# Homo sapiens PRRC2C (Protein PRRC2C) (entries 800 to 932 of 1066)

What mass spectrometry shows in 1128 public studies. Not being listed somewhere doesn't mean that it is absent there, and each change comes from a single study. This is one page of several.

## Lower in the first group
* co-culture with neural progenitor cells vs spheroids alone, in human MCF-7 breast cancer cells FACS-sorted from 3D spheroids: 1.3× (n=4)
* STARD7 shRNA knockdown vs control shRNA, in human MCF7 breast cancer cells: 3× (n=3)
* palbociclib (7 days) vs DMSO, in serum-containing medium, in human MDA-MB-231 breast cancer cells: 1.4× (n=2)
* E14 (1 µM, 18 h) vs DMSO, in human MM.1S multiple myeloma cells: 7.2× (n=4)
* 0.5 µM decitabine vs untreated, in human MOLM-13 acute myeloid leukemia cells: 2.3× (n=4)
* 100 nM crenolanib vs DMSO control, in human MOLM-14 acute myeloid leukemia cells: 1.6× (n=3)
* crenolanib plus HPI-1 combination vs DMSO control, in human MOLM-14 acute myeloid leukemia cells: 1.4× (n=3)
* 5 uM brequinar (24 h) vs DMSO, in human PaTu-8988T pancreatic cancer cells: 1.3× (n=3)
* β-boswellic acid (50 µM, 48 h) vs untreated, in human PC-3 prostate cancer cells: 1.8× (n=3)
* hypoxia (1% O2, 24 h) vs normoxia (20% O2, 24 h), in primary proximal tubular epithelial cells cultured from human kidney: 1.4× (n=3)
* day 3 vs day 0 of neuronal induction, 2D culture, in human ReNcell neural stem cells differentiated into neurons: 1.4× (n=2)
* day 8 vs day 0 of neuronal induction, 2D culture, in human ReNcell neural stem cells differentiated into neurons: 1.6× (n=2)
* day 18 vs day 0 of neuronal induction, 2D culture, in human ReNcell neural stem cells differentiated into neurons: 1.9× (n=2)
* day 3 vs day 0 of neuronal induction, 3D culture, in human ReNcell neural stem cells differentiated into neurons: 1.5× (n=2); this study has 2 more such comparisons
* PIK3R2 siRNA vs nonspecific siRNA, in human SKOV3 ovarian cancer cells: 2× (n=3)
* FB23-2 (8 µM, 24 h) vs DMSO, in patient-derived SU-DIPGXIII diffuse midline glioma cells: 2.8× (n=3)
* day 60 vs day 40, in intact dorsal forebrain-enriched telencephalic organoids grown from human H9 embryonic stem cells: 1.3× (n=3)
* 20 nm ammonium gold nanoparticles (15 µg/mL, 24 h) vs untreated, in undifferentiated human THP-1 monocytic cells: 2.3× (n=3)
* TNF plus cycloheximide (24 h) vs before treatment, in culture supernatant of human THP-1 cells: 3.2× (n=4)
* DON vs untreated, in human U937 promonocytic cells: 1.3× (n=3)
* DON plus prostratin vs untreated, in human U937 promonocytic cells: 1.4× (n=3)
* aging vs control, in human WI-38 fibroblast cells: 1.6×

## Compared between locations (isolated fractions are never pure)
* late vs early endosomes, infected without amphotericin B, in Homo sapiens A549 cells: 1.7× lower (n=3)
* primary adipocytes vs stromal vascular fraction, in Homo sapiens: 1.8× lower (n=7)
* nucleus vs cytosol, resting cells, in Homo sapiens CD4+ T cells: 1.8× lower (n=3)
* embryonic stem cells vs foreskin fibroblasts, in Homo sapiens: 2× higher (n=3)
* fibroblasts vs embryonic stem cells, in Homo sapiens: 1.8× lower (n=3)
* fibroblastic foci vs IPF alveoli, in laser-capture microdissected formalin-fixed lung tissue from humans: 290× lower (n=12)
* foreskin fibroblasts vs H9 embryonic stem cells, in Homo sapiens: 1.3× lower (n=3)
* foreskin fibroblasts vs HS980 embryonic stem cells, in Homo sapiens: 1.3× lower (n=3)
* nuclear fraction vs cytoplasmic fraction, in Homo sapiens HEK293F cells: 1.9× lower (n=4)
* hepatic stellate cells vs hepatocytes, in Homo sapiens: 2.5× higher (n=3)
* HT-29 cells vs iPSCs, in Homo sapiens: 1.3× lower (n=3)
* Huh-7 Lunet hepatoma cells vs HEK293 cells, in Homo sapiens: 2.1× lower (n=4)
* 30,000 g pellet vs 10,000 g pellet, in extracellular vesicles from conditioned medium of human Jurkat cells: 3.1× lower (n=3)
* 100,000 g pellet vs 10,000 g pellet, in extracellular vesicles from conditioned medium of human Jurkat cells: 4.1× lower (n=3)
* liver sinusoidal endothelial cells vs hepatocytes, in Homo sapiens: 2.8× higher (n=3)
* nucleus vs whole cell input, in human neural stem cells: 2.7× higher (n=4)
* nucleus vs cytosol, in human neural stem cells: 2.5× higher (n=4)
* RKO cells vs iPSCs, in Homo sapiens: 1.7× lower (n=3)

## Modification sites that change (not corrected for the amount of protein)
* K1581 acetylation (Q9Y520): KANSL2 knockout vs wild type, in human JJN3 multiple myeloma cells: 2.4× lower (n=4)
* K2097 acetylation (Q9Y520): HDAC3 knockout with catalytically inactive HDAC3 vs wild type, in human HAP1 cells: 1.4× higher (n=3)
* K2100 acetylation (Q9Y520): KANSL2 knockout vs wild type, in human JJN3 multiple myeloma cells: 1.5× higher (n=4)
* K2838 acetylation (Q9Y520): HDAC3 knockout with catalytically inactive HDAC3 vs wild type, in human HAP1 cells: 1.6× higher (n=3)
* K2877 acetylation (Q9Y520): HDAC3 knockout with catalytically inactive HDAC3 vs wild type, in human HAP1 cells: 1.4× higher (n=3)
* K2877 acetylation (Q9Y520): KANSL2 knockout vs wild type, in human JJN3 multiple myeloma cells: 1.4× higher (n=4)
* S1013 phosphorylation (Q9Y520): LB-100 (4 µM, 12 h) vs untreated, in human SW-480 colorectal adenocarcinoma cells: 7.2× higher (n=4)
* S1100 phosphorylation (Q9Y520): additional 10% serum (10 min) vs untreated, in human SU-DHL-4 cells: 13× lower (n=4)
* S1242 phosphorylation (Q9Y520): 10% serum (10 min) vs untreated, in human DLD-1 cells: 1.7× higher (n=4)
* S1242 phosphorylation (Q9Y520): 10% serum (10 min) vs untreated, in human HaCaT cells: 1.8× higher (n=4)
* S1242 phosphorylation (Q9Y520): okadaic acid vs untreated, in human retinal pigment epithelial cells: 1.5× higher (n=3)
* S1242 phosphorylation (Q9Y520): LB-100 (4 µM, 12 h) vs untreated, in human SW-480 colorectal adenocarcinoma cells: 2.1× lower (n=4)
* S1246 phosphorylation (Q9Y520): HBSS starvation (1 h) vs fed DMEM, in human A549 cells: 1.9× higher (n=6)
* S1246 phosphorylation (Q9Y520): 10% serum (10 min) vs untreated, in human DLD-1 cells: 1.8× higher (n=4)
* S1246 phosphorylation (Q9Y520): activation for 6 h vs unstimulated, in human Jurkat T cells: 2.1× lower (n=3)
* S1246 phosphorylation (Q9Y520): kinase-dead DYRK1A(K188R)-SFB vs wild-type DYRK1A-SFB overexpression, in human RPE-1 retinal pigment epithelial cells: 1.3× higher (n=4)
* S1246 phosphorylation (Q9Y520): 8 days vs 0 min of differentiation, in human pluripotent stem cells differentiating into cerebral organoids: 1.7× lower (n=4)
* S1248 phosphorylation (Q9Y520): CT45 siRNA vs control siRNA, carboplatin, in human 59M ovarian cancer cells: 1.6× higher (n=4)
* S1248 phosphorylation (Q9Y520): monkeypox virus infection (12 h) vs mock, in human foreskin fibroblast HFF-1 cells: 2.4× lower (n=5)
* S1249 phosphorylation (Q9Y520): activation for 15 min vs unstimulated, in human Jurkat T cells: 3.4× lower (n=3)
* S1249 phosphorylation (Q9Y520): activation for 6 h vs unstimulated, in human Jurkat T cells: 2.1× lower (n=3)
* S1249 phosphorylation (Q9Y520): 500 nM HSND80 (4 h) vs DMSO, in human MDA-MB-231 breast cancer cells: 2.1× lower (n=4)
* S1249 phosphorylation (Q9Y520): SCF (30 min) vs untreated, in human skin-derived mast cells cultured from skin: 1.8× lower (n=3)
* S1249 phosphorylation (Q9Y520): SCF (30 min) vs untreated, in human skin-derived mast cells cultured from foreskin tissue: 1.8× lower (n=3)
* S1263 phosphorylation (Q9Y520): SARS-CoV-2 infection (24 h) vs mock, in human A549-ACE2 cells: 2× higher (n=3)
* S1263 phosphorylation (Q9Y520): FGF7 (8 min) vs untreated, in human BT20 breast cancer cells: 6.4× higher (n=2)
* S1263 phosphorylation (Q9Y520): 10% serum (10 min) vs untreated, in human HaCaT cells: 3.5× higher (n=4)
* S1542 phosphorylation (Q9Y520): glucagon vs vehicle, in human hepatocellular carcinoma cells, phosphopeptide-enriched: 9.3× higher (n=4)
* S1542 phosphorylation (Q9Y520): activation for 6 h vs unstimulated, in human Jurkat T cells: 2× higher (n=3)
* S1544 phosphorylation (Q9Y520): advanced heart failure vs non-failing control, in left ventricle myocardium of adult humans: 1.9× lower (n=8)
* S1544 phosphorylation (Q9Y520): calcium ionophore-derived EVs (30 min) vs PBS, in human HMEC-1 microvascular endothelial cells: 4.6× lower (n=3)
* S1544 phosphorylation (Q9Y520): activation for 15 min vs unstimulated, in human Jurkat T cells: 1.7× lower (n=3)
* S1544 phosphorylation (Q9Y520): activation for 6 h vs unstimulated, in human Jurkat T cells: 2.4× lower (n=3)
* S1544 phosphorylation (Q9Y520): okadaic acid vs untreated, in human retinal pigment epithelial cells: 1.3× higher (n=3)
* S1544 phosphorylation (Q9Y520): DYRK1A(WT)-SFB overexpression vs parental, in human RPE-1 retinal pigment epithelial cells: 1.3× higher (n=4)
* S1544 phosphorylation (Q9Y520): kinase-dead DYRK1A(K188R)-SFB vs wild-type DYRK1A-SFB overexpression, in human RPE-1 retinal pigment epithelial cells: 1.3× lower (n=4)
* S1544 phosphorylation (Q9Y520): differentiated adipocytes (solvent) vs preadipocytes, in differentiated human SGBS adipocytes at day 12 vs human SGBS preadipocytes: 1.6× lower (n=4)
* S1545 phosphorylation (Q9Y520): DYRK1B-SFB overexpression (doxycycline, 36 h) vs DYRK1B control line, in human RPE1 epithelial cells: 1.7× higher (n=2)
* S1545 phosphorylation (Q9Y520): differentiated adipocytes (solvent) vs preadipocytes, in differentiated human SGBS adipocytes at day 12 vs human SGBS preadipocytes: 1.7× lower (n=4)
* S1624 phosphorylation (Q9Y520): vvDD-IL2 vaccinia virus infection vs mock, in human PANC-1 pancreatic carcinoma cells: 8.5× higher (n=4)
* S187 phosphorylation (Q9Y520): MRTX1257 (24 h) vs DMSO, in human MIA PaCa-2 pancreatic cancer cells: 1.3× lower (n=4)
* S187 phosphorylation (Q9Y520): cisplatin for 24 h vs untreated, V5 control cells, in human OVCAR5 ovarian cancer cells: 2× higher (n=4)
* S187 phosphorylation (Q9Y520): cisplatin for 24 h vs untreated, V5-CT45 cells, in human OVCAR5 ovarian cancer cells: 2.8× higher (n=4)
* S187 phosphorylation (Q9Y520): 8 days vs 0 min of differentiation, in human pluripotent stem cells differentiating into cerebral organoids: 1.4× lower (n=4)
* S189 phosphorylation (Q9Y520): 30 min anti-IgM stimulation vs unstimulated, both with DMSO solvent, in human BL-2 Burkitt lymphoma cells: 1.5× lower (n=2)
* S2013 phosphorylation (Q9Y520): MRTX1257 (24 h) vs DMSO, in human NCI-H358 lung cancer cells: 1.7× lower (n=4)
* S2013 phosphorylation (Q9Y520): MRTX1257 (24 h) vs DMSO, in human MIA PaCa-2 pancreatic cancer cells: 1.8× lower (n=4)
* S2013 phosphorylation (Q9Y520): copanlisib plus subasumstat (24 h) vs vehicle control (24 h), in human pancreatic ductal adenocarcinoma cells: 1.5× lower (n=3)
* S2013 phosphorylation (Q9Y520): SCF (8 min) vs untreated, in human skin-derived mast cells cultured from skin: 1.6× higher (n=3)
* S2013 phosphorylation (Q9Y520): SCF (30 min) vs untreated, in human skin-derived mast cells cultured from skin: 2.3× higher (n=3)
* S2013 phosphorylation (Q9Y520): SCF (8 min) vs untreated, in human skin-derived mast cells cultured from foreskin tissue: 1.6× higher (n=3)
* S2013 phosphorylation (Q9Y520): SCF (30 min) vs untreated, in human skin-derived mast cells cultured from foreskin tissue: 2.3× higher (n=3)
* S2013 phosphorylation (Q9Y520): MRTX1257 (24 h) vs DMSO, in human SW837 colorectal cancer cells: 1.4× lower (n=4)
* S2013 phosphorylation (Q9Y520): lipid-tethered Siglec-9 glycopolypeptide vs vehicle, both with LPS for 5 min, in CMAS knockout THP-1 macrophages stimulated with LPS: 2× higher (n=3)
* S2061 phosphorylation (Q9Y520): vvDD-IL2 vaccinia virus infection vs mock, in human PANC-1 pancreatic carcinoma cells: 2.2× higher (n=4)
* S2076 phosphorylation (Q9Y520): vvDD-IL2 vaccinia virus infection vs mock, in human PANC-1 pancreatic carcinoma cells: 3.5× higher (n=4)
* S2105 phosphorylation (Q9Y520): SARS-CoV-2 infection (24 h) vs mock, in human A549-ACE2 cells: 1.6× higher (n=3)
* S2105 phosphorylation (Q9Y520): 30 min anti-IgM stimulation vs unstimulated, both with DMSO solvent, in human BL-2 Burkitt lymphoma cells: 1.6× higher (n=2)
* S2105 phosphorylation (Q9Y520): MRTX1257 (24 h) vs DMSO, in human NCI-H358 lung cancer cells: 1.7× lower (n=4)
* S2105 phosphorylation (Q9Y520): Salmonella infection (2 h) vs uninfected, in human HCT116 cells: 2.4× higher (n=3)
* S2105 phosphorylation (Q9Y520): Salmonella infection for 2 h vs 30 min, in human HCT116 cells: 1.5× higher (n=3)
* S2105 phosphorylation (Q9Y520): activation for 6 h vs unstimulated, in human Jurkat T cells: 1.6× higher (n=3)
* S2105 phosphorylation (Q9Y520): activation for 18 h vs unstimulated, in human Jurkat T cells: 1.8× higher (n=3)
* S2105 phosphorylation (Q9Y520): MRTX1257 (24 h) vs DMSO, in human MIA PaCa-2 pancreatic cancer cells: 1.4× lower (n=4)
* S2105 phosphorylation (Q9Y520): cisplatin for 24 h vs untreated, V5-CT45 cells, in human OVCAR5 ovarian cancer cells: 2.6× lower (n=4)
* S2105 phosphorylation (Q9Y520): USP7 inhibitor (2 h) vs untreated, in human retinal pigment epithelial cells: 1.5× higher (n=3)
* S2105 phosphorylation (Q9Y520): USP7 inhibitor (4 h) vs untreated, in human retinal pigment epithelial cells: 1.9× higher (n=2)
* S2105 phosphorylation (Q9Y520): okadaic acid vs untreated, in human retinal pigment epithelial cells: 1.5× higher (n=3)
* S2105 phosphorylation (Q9Y520): DYRK1B-SFB overexpression (doxycycline, 36 h) vs DYRK1B control line, in human RPE1 epithelial cells: 1.5× lower (n=2)
* S2105 phosphorylation (Q9Y520): 2 µM rosiglitazone vs solvent control, in differentiated human SGBS adipocytes at day 12: 2.4× higher (n=4)
* S2105 phosphorylation (Q9Y520): SCF (30 min) vs untreated, in human skin-derived mast cells cultured from skin: 1.8× higher (n=3)
* S2105 phosphorylation (Q9Y520): SCF (30 min) vs untreated, in human skin-derived mast cells cultured from foreskin tissue: 1.8× higher (n=3)
* S2105 phosphorylation (Q9Y520): 4 days vs 0 min of differentiation, in human pluripotent stem cells differentiating into cerebral organoids: 1.4× lower (n=4)
* S2105 phosphorylation (Q9Y520): LB-100 (4 µM, 12 h) vs untreated, in human SW-480 colorectal adenocarcinoma cells: 1.5× higher (n=4)
* S2105 phosphorylation (Q9Y520): lipid-tethered Siglec-9 glycopolypeptide vs vehicle, both with LPS for 5 min, in CMAS knockout THP-1 macrophages stimulated with LPS: 3.9× higher (n=3)
* S2105 phosphorylation (Q9Y520): 10 µM ALGERNON (72 h) vs untreated, in human U251 glioblastoma cells: 1.5× higher (n=4)
* S2143 phosphorylation (Q9Y520): HBSS starvation (1 h) vs fed DMEM, in human A549 cells: 1.8× lower (n=6)
* S2143 phosphorylation (Q9Y520): 30 min anti-IgM stimulation vs unstimulated, both with DMSO solvent, in human BL-2 Burkitt lymphoma cells: 1.8× lower (n=2)
* S2143 phosphorylation (Q9Y520): vvDD-IL2 vaccinia virus infection vs mock, in human PANC-1 pancreatic carcinoma cells: 2.4× lower (n=4)
* S2143 phosphorylation (Q9Y520): 4 days vs 0 min of differentiation, in human pluripotent stem cells differentiating into cerebral organoids: 1.7× lower (n=4)
* S2143 phosphorylation (Q9Y520): 8 days vs 0 min of differentiation, in human pluripotent stem cells differentiating into cerebral organoids: 1.4× lower (n=4)
* S2143 phosphorylation (Q9Y520): LB-100 (4 µM, 12 h) vs untreated, in human SW-480 colorectal adenocarcinoma cells: 3.1× higher (n=4)
* S2680 phosphorylation (Q9Y520): vvDD-IL2 vaccinia virus infection vs mock, in human PANC-1 pancreatic carcinoma cells: 2.4× lower (n=4)
* S2685 phosphorylation (Q9Y520): monkeypox virus infection (24 h) vs mock, in human foreskin fibroblast HFF-1 cells: 1.6× lower (n=5)
* S2686 phosphorylation (Q9Y520): HBSS starvation (1 h) vs fed DMEM, in human A549 cells: 2.5× lower (n=6)
* S2686 phosphorylation (Q9Y520): 10% serum (10 min) vs untreated, in human BT-474 cells: 23× lower (n=4)
* S2686 phosphorylation (Q9Y520): monkeypox virus infection (12 h) vs mock, in human foreskin fibroblast HFF-1 cells: quantified only in mock 12 h (n=5)
* S2686 phosphorylation (Q9Y520): cisplatin for 24 h vs untreated, V5 control cells, in human OVCAR5 ovarian cancer cells: 2.4× higher (n=4)
* S2686 phosphorylation (Q9Y520): cisplatin for 24 h vs untreated, V5-CT45 cells, in human OVCAR5 ovarian cancer cells: 3.8× higher (n=4)
* S2692 phosphorylation (Q9Y520): DYRK1A(WT)-SFB overexpression vs parental, in human RPE-1 retinal pigment epithelial cells: 1.9× higher (n=4)
* S2692 phosphorylation (Q9Y520): kinase-dead DYRK1A(K188R)-SFB vs wild-type DYRK1A-SFB overexpression, in human RPE-1 retinal pigment epithelial cells: 2× lower (n=4)
* S2694 phosphorylation (Q9Y520): CT45 siRNA vs control siRNA, carboplatin, in human 59M ovarian cancer cells: 1.8× lower (n=4)
* S2694 phosphorylation (Q9Y520): SARS-CoV-2 infection (24 h) vs mock, in human A549-ACE2 cells: 1.7× lower (n=3)